Title: C3H1orf123 (Chromosome 1 open reading frame 123) in Bos taurus

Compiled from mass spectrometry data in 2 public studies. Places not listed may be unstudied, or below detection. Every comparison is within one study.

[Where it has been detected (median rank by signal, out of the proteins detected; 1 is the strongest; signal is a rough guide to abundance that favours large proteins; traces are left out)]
  cumulus cells	no. 1000 of 2100 (1 study)
  MDBK cells	no. 1300 of 3100 (1 study)
  MDBK cells (Bos taurus with Caprine alphaherpesvirus 1)	no. 1300 of 3100 (1 study)